# Phosphoglucosamine mutase (glmM), Pseudomonas aeruginosa

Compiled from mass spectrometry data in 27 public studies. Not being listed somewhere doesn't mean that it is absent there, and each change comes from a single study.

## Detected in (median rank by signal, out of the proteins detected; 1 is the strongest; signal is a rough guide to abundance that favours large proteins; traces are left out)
cultured cells (Pseudomonas aeruginosa with Pseudomonas phage WCHPA-P1) | no. 270 of 3400 (1 study)
cultured cells (Pseudomonas aeruginosa with Pseudomonas phage phiKZ) | no. 280 of 3000 (2 studies, 210 to 350)
intracellular in epithelial cells (Pseudomonas aeruginosa with Homo sapiens) | no. 490 of 4200 (1 study)
cultured cells | no. 380 of 2500 (22 studies, middle half 270 to 530)
pellicle biofilm | no. 750 of 1800 (1 study)

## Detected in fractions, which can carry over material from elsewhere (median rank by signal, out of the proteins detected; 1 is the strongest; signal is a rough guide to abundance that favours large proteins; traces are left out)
cultured cells, cell surface | no. 280 of 930 (1 study)
cultured cells, soluble fraction | no. 570 of 2200 (1 study)
cultured cells, membranes | no. 790 of 3600 (1 study)

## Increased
Pseudomonas aeruginosa UCBPP-PA14 cells in MOPS minimal medium | nutrient-replete growth vs 48 h nitrogen starvation | 2.4x (n=4)